== Drosophila melanogaster Histone RNA hairpin-binding protein (Slbp) ==

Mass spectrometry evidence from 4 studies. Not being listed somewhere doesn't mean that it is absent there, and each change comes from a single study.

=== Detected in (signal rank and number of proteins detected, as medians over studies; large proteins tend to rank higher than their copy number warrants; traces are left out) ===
• S2R+ cells; rank 2300 of 4200 (1 study)
• prepupa; rank 4000 of 6900 (1 study)

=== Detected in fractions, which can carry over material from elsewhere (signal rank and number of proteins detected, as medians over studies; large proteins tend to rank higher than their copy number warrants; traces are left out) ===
• L2-4 cells, final pellet; rank 210 of 3300 (1 study)
• S2 cells, lipid droplets; rank 410 of 4100 (1 study)
• L2-4 cells, cytoplasm; rank 710 of 3300 (1 study)
• L2-4 cells, soluble nuclear extract; rank 950 of 3800 (1 study)
• L2-4 cells, membranes; rank 970 of 3900 (1 study)
• L2-4 cells, chromatin; rank 1000 of 3400 (1 study)